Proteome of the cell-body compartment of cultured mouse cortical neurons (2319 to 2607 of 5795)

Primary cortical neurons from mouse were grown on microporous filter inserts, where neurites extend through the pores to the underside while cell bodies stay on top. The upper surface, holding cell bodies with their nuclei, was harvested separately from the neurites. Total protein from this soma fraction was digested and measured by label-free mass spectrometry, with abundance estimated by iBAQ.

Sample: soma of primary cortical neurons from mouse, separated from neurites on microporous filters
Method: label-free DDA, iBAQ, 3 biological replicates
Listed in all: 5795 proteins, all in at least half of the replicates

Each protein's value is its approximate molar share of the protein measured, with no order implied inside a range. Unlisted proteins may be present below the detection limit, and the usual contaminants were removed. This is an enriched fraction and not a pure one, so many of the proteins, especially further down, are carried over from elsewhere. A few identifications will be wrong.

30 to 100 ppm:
symbol,protein_id,name,usual_location
1500009L16Rik,P0C913,Overexpressed in colon carcinoma 1 protein homolog,
Abhd16a,Q9Z1Q2,Phosphatidylserine lipase ABHD16A,membrane
Acadm,P45952,"Medium-chain specific acyl-CoA dehydrogenase, mitochondrial",mitochondrion
Actn2,Q9JI91,Alpha-actinin-2,cytoplasm and myofibril
Acyp2,P56375,Acylphosphatase-2,
Adam22,Q9R1V6,Disintegrin and metalloproteinase domain-containing protein 22,cell membrane and cell projection
Ado,Q6PDY2,2-aminoethanethiol dioxygenase,
Afap1,Q80YS6,Actin filament-associated protein 1,cytoplasm and cytoskeleton
Agap1,Q8BXK8,"Arf-GAP with GTPase, ANK repeat and PH domain-containing protein 1",cytoplasm
Ampd2,Q9DBT5,AMP deaminase 2,
Anxa2,P07356,Annexin A2,secreted and extracellular space
Ap3s2,Q8BSZ2,AP-3 complex subunit sigma-2,Golgi and cytoplasmic vesicle membrane
Apip,Q9WVQ5,Methylthioribulose-1-phosphate dehydratase,cytoplasm
Arf1,P84078,ADP-ribosylation factor 1,Golgi and synapse
Arhgap44,Q5SSM3,Rho GTPase-activating protein 44,cell projection and dendritic spine
Arl2,Q9D0J4,ADP-ribosylation factor-like protein 2,mitochondrion and cytoplasm
Armh3,Q6PD19,Armadillo-like helical domain-containing protein 3,Golgi and cytoplasm
Asrgl1,Q8C0M9,Isoaspartyl peptidase/L-asparaginase,cytoplasm
Atp13a1,Q9EPE9,Endoplasmic reticulum transmembrane helix translocase,endoplasmic reticulum
Babam1,Q3UI43,BRISC and BRCA1-A complex member 1,cytoplasm and nucleus
Bag2,Q91YN9,BAG family molecular chaperone regulator 2,
Bag5,Q8CI32,BAG family molecular chaperone regulator 5,
Bckdk,O55028,Branched-chain alpha-ketoacid dehydrogenase kinase,mitochondrion
Bmerb1,Q8R1Y2,bMERB domain-containing protein 1,
Bnip1,Q6QD59,Vesicle transport protein SEC20,endoplasmic reticulum and mitochondrion
Borcs7,Q9CRC6,BLOC-1-related complex subunit 7,lysosome
Bphl,Q8R164,Serine hydrolase BPHL,mitochondrion
Brinp1,Q920P3,BMP/retinoic acid-inducible neural-specific protein 1,cytoplasm
C1qtnf4,Q8R066,Complement C1q tumor necrosis factor-related protein 4,secreted
Cacna2d3,Q9Z1L5,Voltage-dependent calcium channel subunit alpha-2/delta-3,membrane
Cacnb1,Q8R3Z5,Voltage-dependent L-type calcium channel subunit beta-1,cell membrane and sarcolemma
Calu,O35887,Calumenin,endoplasmic reticulum and Golgi
Camlg,P49070,Guided entry of tail-anchored proteins factor CAMLG,endoplasmic reticulum
Camsap2,Q8C1B1,Calmodulin-regulated spectrin-associated protein 2,cytoplasm and cytoskeleton
Cbx1,P83917,Chromobox protein homolog 1,nucleus
Ccdc136,Q3TVA9,Coiled-coil domain-containing protein 136,cytoplasmic vesicle and secretory vesicle
Ccdc6,D3YZP9,Coiled-coil domain-containing protein 6,cytoplasm and cytoskeleton
Ccdc93,Q7TQK5,Coiled-coil domain-containing protein 93,early endosome
Cep170,Q6A065,Centrosomal protein of 170 kDa,cytoplasm and cytoskeleton
Cers6,Q8C172,Ceramide synthase 6,endoplasmic reticulum
Cetn2,Q9R1K9,Centrin-2,cytoplasm and cytoskeleton
Cfdp1,O88271,Craniofacial development protein 1,chromosome and centromere
Chchd7,Q8K2Q5,Coiled-coil-helix-coiled-coil-helix domain-containing protein 7,mitochondrion
Chgb,P16014,Secretogranin-1,secreted
Ciao1,Q99KN2,Probable cytosolic iron-sulfur protein assembly protein CIAO1,cytoplasm
Clcn4,Q61418,H(+)/Cl(-) exchange transporter 4,early endosome membrane and late endosome membrane
Clec2l,P0C7M9,C-type lectin domain family 2 member L,membrane
Clip1,Q922J3,CAP-Gly domain-containing linker protein 1,cytoplasm and cytoskeleton
Cmip,Q9D486,C-Maf-inducing protein,nucleus and cytoplasm
Cnpy3,Q9DAU1,Protein canopy homolog 3,endoplasmic reticulum
Cnr1,P47746,Cannabinoid receptor 1,cell membrane and mitochondrion
Cntnap1,O54991,Contactin-associated protein 1,membrane and cell junction
Commd10,Q8JZY2,COMM domain-containing protein 10,cytoplasm and nucleus
Coq3,Q8BMS4,"Ubiquinone biosynthesis O-methyltransferase, mitochondrial",mitochondrion
Coq7,P97478,"NADPH-dependent 3-demethoxyubiquinone 3-hydroxylase, mitochondrial",mitochondrion
Cpt1c,Q8BGD5,Palmitoyl thioesterase CPT1C,synapse and cell projection
Cracd,Q5PR69,Capping protein-inhibiting regulator of actin dynamics,cytoplasm and cytosol
Csdc2,Q91YQ3,Cold shock domain-containing protein C2,nucleus and cytoplasm
Ctsl,P06797,Procathepsin L,lysosome and apical cell membrane
Dcps,Q9DAR7,m7GpppX diphosphatase,cytoplasm and nucleus
Diablo,Q9JIQ3,Diablo IAP-binding mitochondrial protein,mitochondrion and cytoplasm
Dipk1b,Q99ML4,Divergent protein kinase domain 1B,endoplasmic reticulum
Dlgap4,B1AZP2,Disks large-associated protein 4,membrane
Dnajc10,Q9DC23,DnaJ homolog subfamily C member 10,endoplasmic reticulum
Dnajc8,Q6NZB0,DnaJ homolog subfamily C member 8,nucleus
Dock3,Q8CIQ7,Dedicator of cytokinesis protein 3,cytoplasm
Drap1,Q9D6N5,Dr1-associated corepressor,nucleus
Eef1d,A0A0R4J1E2,Elongation factor 1-delta,
Efnb3,O35393,Ephrin-B3,membrane
Eif5b,Q05D44,Eukaryotic translation initiation factor 5B,cytoplasm
Elp2,Q91WG4,Elongator complex protein 2,cytoplasm and nucleus
Emc7,Q9EP72,Endoplasmic reticulum membrane protein complex subunit 7,endoplasmic reticulum
Entpd6,Q3U0P5,Ectonucleoside triphosphate diphosphohydrolase 6,Golgi and secreted
Evi5l,H3BKQ3,Ecotropic viral integration site 5 like,
Faf1,P54731,FAS-associated factor 1,nucleus
FAM120A,Q6A0A9,Constitutive coactivator of PPAR-gamma-like protein 1,cytoplasm and cell membrane
Fam131b,Q3TY60,Protein FAM131B,
Fam168a,Q8BGZ2,Protein FAM168A,
Fam171a2,A2A699,Protein FAM171A2,membrane
Fam98a,Q3TJZ6,Protein FAM98A,
Fbll1,Q80WS3,RNA 2'-O-methyltransferase FBLL1,nucleus and nucleolus
Fbxo2,Q80UW2,F-box only protein 2,cytoplasm and microsome membrane
Frrs1l,B1AXV0,DOMON domain-containing protein FRRS1L,cell membrane and synapse
Fth1,P09528,Ferritin heavy chain,cytoplasm and cytoplasmic vesicle
Fxr1,Q61584,RNA-binding protein FXR1,cytoplasm and cytoplasmic ribonucleoprotein granule
Fyttd1,Q91Z49,UAP56-interacting factor,nucleus and nucleoplasm
Gabbr2,Q80T41,Gamma-aminobutyric acid type B receptor subunit 2,cell membrane and postsynaptic cell membrane
Gabra5,Q8BHJ7,Gamma-aminobutyric acid receptor subunit alpha-5,postsynaptic cell membrane and cell membrane
Gapvd1,Q6PAR5,GTPase-activating protein and VPS9 domain-containing protein 1,membrane and endosome
Gcdh,Q60759,"Glutaryl-CoA dehydrogenase, mitochondrial",mitochondrion
Gfm1,Q8K0D5,"Elongation factor G, mitochondrial",mitochondrion
Gfus,P23591,GDP-L-fucose synthase,
Ggct,Q9D7X8,Gamma-glutamylcyclotransferase,
Ghitm,Q91VC9,Growth hormone-inducible transmembrane protein,mitochondrion
Gipc1,Q9Z0G0,PDZ domain-containing protein GIPC1,cytoplasm and membrane
Gmds,Q8K0C9,"GDP-mannose 4,6 dehydratase",
Gns,Q8BFR4,N-acetylglucosamine-6-sulfatase,lysosome
Golga7,Q91W53,Golgin subfamily A member 7,Golgi
Golm2,Q6P2L7,Protein GOLM2,membrane
Gosr1,O88630,Golgi SNAP receptor complex member 1,Golgi
Gpaa1,Q9WTK3,GPI-anchor transamidase component GPAA1,endoplasmic reticulum
Hectd4,E9Q2E4,HECT domain E3 ubiquitin protein ligase 4,
Hexa,P29416,Beta-hexosaminidase subunit alpha,lysosome
Hip1r,Q9JKY5,Huntingtin-interacting protein 1-related protein,cytoplasm and perinuclear region
Hm13,Q9D8V0,Signal peptide peptidase,endoplasmic reticulum and membrane
Ica1,P97411,Islet cell autoantigen 1,cytoplasm and cytosol
Ids,Q08890,Iduronate 2-sulfatase,lysosome
Igsf3,Q6ZQA6,Immunoglobulin superfamily member 3,membrane
Ik,Q9Z1M8,Protein Red,nucleus and nucleoplasm
Ipo11,Q8K2V6,Importin-11,cytoplasm and nucleus
Kcnma1,Q08460,Calcium-activated potassium channel subunit alpha-1,cell membrane
Kif21a,Q9QXL2,Kinesin-like protein KIF21A,cytoplasm and cytoskeleton
Lactb,Q9EP89,"Serine beta-lactamase-like protein LACTB, mitochondrial",mitochondrion
Lamp2,P17047,Lysosome-associated membrane glycoprotein 2,lysosome and endosome membrane
Larp1,Q6ZQ58,La-related protein 1,cytoplasm and cytoplasmic granule
Lman1,Q9D0F3,Protein ERGIC-53,endoplasmic reticulum and Golgi
Lpgat1,Q91YX5,Acyl-CoA:lysophosphatidylglycerol acyltransferase 1,endoplasmic reticulum
Lrsam1,Q80ZI6,E3 ubiquitin-protein ligase LRSAM1,cytoplasm
Luc7l2,Q7TNC4,Putative RNA-binding protein Luc7-like 2,nucleus and nucleoplasm
Lxn,P70202,Latexin,cytoplasm
Macrod1,Q922B1,ADP-ribose glycohydrolase MACROD1,nucleus
Map2k2,Q63932,Dual specificity mitogen-activated protein kinase kinase 2,cytoplasm and membrane
Map7d2,A2AG50,MAP7 domain-containing protein 2,cytoplasm and cytoskeleton
Mapk8,Q91Y86,Mitogen-activated protein kinase 8,cytoplasm and nucleus
Mapk8ip3,Q9ESN9,C-Jun-amino-terminal kinase-interacting protein 3,cytoplasm and Golgi
Mark1,Q8VHJ5,Serine/threonine-protein kinase MARK1,cell membrane and cytoplasm
Matk,P41242,Megakaryocyte-associated tyrosine-protein kinase,cytoplasm and membrane
Mcat,Q8R3F5,"Malonyl-CoA-acyl carrier protein transacylase, mitochondrial",mitochondrion
Mea1,Q64327,Male-enhanced antigen 1,
Metap2,O08663,Methionine aminopeptidase 2,cytoplasm
Minpp1,Q9Z2L6,Multiple inositol polyphosphate phosphatase 1,endoplasmic reticulum and secreted
Mlst8,Q9DCJ1,Target of rapamycin complex subunit LST8,lysosome and cytoplasm
Mms19,Q9D071,MMS19 nucleotide excision repair protein homolog,nucleus and cytoplasm
Mon2,Q80TL7,Protein MON2 homolog,early endosome membrane
Mrpl11,Q9CQF0,Large ribosomal subunit protein uL11m,mitochondrion
Mrpl13,Q9D1P0,Large ribosomal subunit protein uL13m,mitochondrion
Mrpl14,Q9D1I6,Large ribosomal subunit protein uL14m,mitochondrion
Mrpl17,Q9D8P4,Large ribosomal subunit protein bL17m,mitochondrion
Mrpl20,Q9CQL4,Large ribosomal subunit protein bL20m,mitochondrion
Mrpl27,Q99N92,Large ribosomal subunit protein bL27m,mitochondrion
Mrpl3,Q99N95,Large ribosomal subunit protein uL3m,mitochondrion
Mrpl42,Q9CPV3,Large ribosomal subunit protein mL42,mitochondrion
Mrpl44,Q9CY73,Large ribosomal subunit protein mL44,mitochondrion
Mrpl45,Q9D0Q7,Large ribosomal subunit protein mL45,mitochondrion
Mrpl47,Q8K2Y7,Large ribosomal subunit protein uL29m,mitochondrion
Mrpl49,Q9CQ40,Large ribosomal subunit protein mL49,mitochondrion
Mrpl58,Q8R035,Large ribosomal subunit protein mL62,mitochondrion
Mrps11,Q9DCA2,Small ribosomal subunit protein uS11m,mitochondrion
Mrps18a,Q99N85,Large ribosomal subunit protein mL66,mitochondrion
Mrps26,Q80ZS3,Small ribosomal subunit protein mS26,mitochondrion
Mrps33,Q9D2R8,Small ribosomal subunit protein mS33,mitochondrion
Mrps7,Q80X85,Small ribosomal subunit protein uS7m,mitochondrion
Mtmr7,Q9Z2C9,Phosphatidylinositol-3-phosphate phosphatase MTMR7,cytoplasm and endomembrane system
Mtor,Q9JLN9,Serine/threonine-protein kinase mTOR,lysosome and endoplasmic reticulum
Mtss2,Q6P9S0,Protein MTSS 2,cytoplasm and cell projection
Mvb12b,Q6KAU4,Multivesicular body subunit 12B,endosome and late endosome membrane
Mybbp1a,Q7TPV4,Myb-binding protein 1A,nucleus and nucleolus
Myh9,Q8VDD5,Myosin-9,cytoplasm and cytoskeleton
Myo1b,P46735,Unconventional myosin-Ib,
Naa25,Q8BWZ3,"N-alpha-acetyltransferase 25, NatB auxiliary subunit",cytoplasm
Ncan,P55066,Neurocan core protein,secreted
Ncbp1,Q3UYV9,Nuclear cap-binding protein subunit 1,nucleus and cytoplasm
Ncbp2as2,A0A0J9YTR2,Ncbp2 antisense 2 (head to head),
Ndel1,Q9ERR1,Nuclear distribution protein nudE-like 1,cytoplasm and cytoskeleton
Nell2,Q61220,Protein kinase C-binding protein NELL2,secreted
Nfs1,Q9Z1J3,Cysteine desulfurase,mitochondrion
Nhp2,Q9CRB2,H/ACA ribonucleoprotein complex subunit 2,nucleus and nucleolus
Nisch,Q80TM9,Nischarin,cell membrane and cytoplasm
Nlgn2,Q69ZK9,Neuroligin-2,cell membrane and postsynaptic cell membrane
Nolc1,E9Q5C9,Nucleolar and coiled-body phosphoprotein 1,nucleus and nucleolus
Npy,P57774,Pro-neuropeptide Y,secreted and cytoplasmic vesicle
Nrbp2,Q91V36,Nuclear receptor-binding protein 2,cytoplasm
Nt5c2,Q3V1L4,Cytosolic purine 5'-nucleotidase,cytoplasm and cytosol
Nucb2,P81117,Nucleobindin-2,cytoplasm and perikaryon
Nudt9,Q8BVU5,"ADP-ribose pyrophosphatase, mitochondrial",mitochondrion
Nup155,Q99P88,Nuclear pore complex protein Nup155,nucleus and nuclear pore complex
Ogfr,Q99PG2,Opioid growth factor receptor,cytoplasm and nucleus
Ormdl3/Ormdl2,Q9CPZ6,ORM1-like protein 3,endoplasmic reticulum
Osbp,Q3B7Z2,Oxysterol-binding protein 1,cytoplasm and cytosol
Pak5,Q8C015,Serine/threonine-protein kinase PAK 5,mitochondrion and cytoplasm
Pam,P97467,Peptidyl-glycine alpha-amidating monooxygenase,cytoplasmic vesicle and secretory vesicle membrane
Pbdc1,Q9D0B6,Protein PBDC1,
Pde10a,Q8CA95,"cAMP and cAMP-inhibited cGMP 3',5'-cyclic phosphodiesterase 10A",cytoplasm and cytosol
Pelp1,Q9DBD5,"Proline-, glutamic acid- and leucine-rich protein 1",nucleus and nucleolus
Pex5,O09012,Peroxisomal targeting signal 1 receptor,cytoplasm and cytosol
Pgm3,Q9CYR6,Phosphoacetylglucosamine mutase,
Phactr1,Q2M3X8,Phosphatase and actin regulator 1,cytoplasm and synapse
Pigt,Q8BXQ2,GPI-anchor transamidase component PIGT,endoplasmic reticulum
Pip4k2a,O70172,Phosphatidylinositol 5-phosphate 4-kinase type-2 alpha,cell membrane and nucleus
Pip4p2,Q9CZX7,"Type 2 phosphatidylinositol 4,5-bisphosphate 4-phosphatase",late endosome membrane and lysosome
Pitpnm2,Q6ZPQ6,Membrane-associated phosphatidylinositol transfer protein 2,endomembrane system and cytoplasm
Plcl2,Q8K394,Inactive phospholipase C-like protein 2,cytoplasm
Pls3,Q99K51,Plastin-3,cytoplasm
Plxna2,P70207,Plexin-A2,cell membrane
Ppih,Q9D868,Peptidyl-prolyl cis-trans isomerase H,nucleus and cytoplasm
Ppp1r12a,Q9DBR7,Protein phosphatase 1 regulatory subunit 12A,cytoplasm and cytoskeleton
Ppp1r8,Q8R3G1,Nuclear inhibitor of protein phosphatase 1,nucleus
Ppp2r5a,Q6PD03,Serine/threonine-protein phosphatase 2A 56 kDa regulatory subunit alpha isoform,cytoplasm and nucleus
Ppp6r3,Q922D4,Serine/threonine-protein phosphatase 6 regulatory subunit 3,cytoplasm and nucleus
Prkaa2,Q8BRK8,5'-AMP-activated protein kinase catalytic subunit alpha-2,cytoplasm and nucleus
Prkag2,Q91WG5,5'-AMP-activated protein kinase subunit gamma-2,
Prkca,Q4VA93,Protein kinase C,
Prps1,Q9D7G0,Ribose-phosphate pyrophosphokinase 1,
Prpsap1,Q9D0M1,Phosphoribosyl pyrophosphate synthase-associated protein 1,
Prr36,E9PV26,Proline rich 36,
Prrc1,Q3UPH1,Protein PRRC1,Golgi and cytoplasm
Psmg1,Q9JK23,Proteasome assembly chaperone 1,cytoplasm and endoplasmic reticulum
Ptp4a2,O70274,Protein tyrosine phosphatase type IVA 2,cell membrane and early endosome
Ptpn5,P54830,Tyrosine-protein phosphatase non-receptor type 5,endoplasmic reticulum and cytoplasm
Ptprd,Q64487,Receptor-type tyrosine-protein phosphatase delta,membrane
Pycr3,Q9DCC4,Pyrroline-5-carboxylate reductase 3,cytoplasm
Rab9a,Q9R0M6,Ras-related protein Rab-9A,cell membrane and endoplasmic reticulum
Rabggtb,P53612,Geranylgeranyl transferase type-2 subunit beta,
Ramac,Q9CQY2,RNA guanine-N7 methyltransferase activating subunit,nucleus
Ranbp6,Q8BIV3,Ran-binding protein 6,cytoplasm and nucleus
Rap1a,P62835,Ras-related protein Rap-1A,cell membrane and cell junction
Rap1gap,A2ALS5,Rap1 GTPase-activating protein 1,Golgi
Rbp1,Q00915,Retinol-binding protein 1,cytoplasm and lipid droplet
Reep1,Q8BGH4,Receptor expression-enhancing protein 1,membrane and mitochondrion
Rimoc1,Q8BR90,RAB7A-interacting MON1-CCZ1 complex subunit 1,cytoplasm and cytosol
Ripor1,Q68FE6,Rho family-interacting cell polarization regulator 1,cytoplasm and Golgi
Rnf7,Q9WTZ1,RING-box protein 2,cytoplasm and nucleus
Rnpep,Q8VCT3,Aminopeptidase B,secreted
Rock2,P70336,Rho-associated protein kinase 2,cytoplasm and cell membrane
Rpl22l1,Q9D7S7,Ribosomal protein eL22-like 1,
Rsu1,Q01730,Ras suppressor protein 1,
Sec23ip,Q6NZC7,SEC23-interacting protein,cytoplasmic vesicle and copii-coated vesicle membrane
Sec62,Q8BU14,Translocation protein SEC62,endoplasmic reticulum
Septin2,P42208,Septin-2,cytoplasm and cytoskeleton
Serpine2,Q07235,Glia-derived nexin,secreted and extracellular space
Sf3b4,Q8QZY9,Splicing factor 3B subunit 4,nucleus
Sf3b6,P59708,Splicing factor 3B subunit 6,nucleus
Sh3gl3,Q62421,Endophilin-A3,cytoplasm and early endosome membrane
Slc25a23,Q6GQS1,Mitochondrial adenyl nucleotide antiporter SLC25A23,mitochondrion
Slc25a25,A2ASZ8,Mitochondrial adenyl nucleotide antiporter SLC25A25,mitochondrion
Slc39a6,Q8C145,Zinc transporter ZIP6,cell membrane and cell projection
Slc4a7,Q8BTY2,Sodium bicarbonate cotransporter 3,basolateral cell membrane and apical cell membrane
Slit3,Q9WVB4,Slit homolog 3 protein,secreted
Smpd1,Q04519,Sphingomyelin phosphodiesterase,lysosome and lipid droplet
Snph,Q80U23,Syntaphilin,membrane and synapse
Snw1,Q9CSN1,SNW domain-containing protein 1,nucleus
Snx30,Q8CE50,Sorting nexin-30,early endosome membrane
Sorcs2,Q9EPR5,VPS10 domain-containing receptor SorCS2,cell membrane and cell projection
Spock2,Q9ER58,Testican-2,secreted and extracellular space
Spryd4,Q91WK1,SPRY domain-containing protein 4,
Stk24,Q99KH8,Serine/threonine-protein kinase 24,cytoplasm and nucleus
Strip1,Q8C079,Striatin-interacting protein 1,cytoplasm
Svop,Q8BFT9,Synaptic vesicle 2-related protein,cytoplasmic vesicle and secretory vesicle
Synpo,Q8CC35,Synaptopodin,cytoplasm and cytoskeleton
Taok1,Q5F2E8,Serine/threonine-protein kinase TAO1,cytoplasm
Tbce,Q8CIV8,Tubulin-specific chaperone E,cytoplasm and cytoskeleton
Tbpl1,P62340,TATA box-binding protein-like 1,cytoplasm and nucleus
Tbrg4,Q91YM4,FAST kinase domain-containing protein 4,mitochondrion
Tenm2,Q9WTS5,Teneurin-2,cell membrane and presynaptic cell membrane
Thtpa,Q8JZL3,Thiamine-triphosphatase,cytoplasm
Tia1,P52912,Cytotoxic granule associated RNA binding protein TIA1,nucleus and cytoplasm
Timm17b,Q9Z0V7,Mitochondrial import inner membrane translocase subunit Tim17-B,mitochondrion
Tm7sf2,Q71KT5,Delta(14)-sterol reductase TM7SF2,endoplasmic reticulum and microsome membrane
Tmem178b,M0QWJ9,Transmembrane protein 178B,
Tmem181a,A0A338P7C9,Transmembrane protein 181A,
Tmem38a,Q3TMP8,Trimeric intracellular cation channel type A,sarcoplasmic reticulum membrane and nucleus
Tmem43,Q9DBS1,Transmembrane protein 43,endoplasmic reticulum and nucleus
Tmpo,Q61029,"Lamina-associated polypeptide 2, isoforms beta/delta/epsilon/gamma",nucleus and chromosome
Tpd52,F8WHQ1,Tumor protein D52,
Tpr,F6ZDS4,Nucleoprotein TPR,nucleus and nuclear pore complex
Trappc4,Q9ES56,Trafficking protein particle complex subunit 4,postsynaptic cell membrane and Golgi
Trappc9,Q3U0M1,Trafficking protein particle complex subunit 9,Golgi and endoplasmic reticulum
Trio,Q0KL02,Triple functional domain protein,cytoplasm and cell projection
Tspan6,O70401,Tetraspanin-6,membrane
Txndc9,Q9CQ79,Thioredoxin domain-containing protein 9,cytoplasm and nucleus
U2surp,Q6NV83,U2 snRNP-associated SURP motif-containing protein,nucleus
Uba6,Q8C7R4,Ubiquitin-like modifier-activating enzyme 6,
Ube2f,Q9CY34,NEDD8-conjugating enzyme UBE2F,
Ube4a,E9Q735,Ubiquitin conjugation factor E4 A,cytoplasm
Ublcp1,Q8BGR9,Ubiquitin-like domain-containing CTD phosphatase 1,nucleus
Uqcc2,Q9CQY6,Ubiquinol-cytochrome c reductase complex assembly factor 2,mitochondrion
Vamp7,P70280,Vesicle-associated membrane protein 7,cytoplasmic vesicle and secretory vesicle membrane
Vps11,Q91W86,Vacuolar protein sorting-associated protein 11 homolog,late endosome membrane and lysosome
Vps33a,Q9D2N9,Vacuolar protein sorting-associated protein 33A,cytoplasmic vesicle and late endosome membrane
Vti1a,O89116,Vesicle transport through interaction with t-SNAREs homolog 1A,Golgi
Wasf3,Q8VHI6,Actin-binding protein WASF3,cytoplasm and cytoskeleton
Wdfy1,E9Q4P1,WD repeat and FYVE domain-containing protein 1,early endosome
Wdr26,Q8C6G8,WD repeat-containing protein 26,cytoplasm and nucleus
Wdr5,P61965,WD repeat-containing protein 5,nucleus
Wdr91,Q7TMQ7,WD repeat-containing protein 91,early endosome membrane and late endosome membrane
Ybx3,Q9JKB3,Y-box-binding protein 3,cytoplasm and nucleus
Znf428,Q8C1M2,Zinc finger protein 428,
Znrd2,P56873,Protein ZNRD2,cytoplasm
Zyg11b,Q3UFS0,Protein zyg-11 homolog B,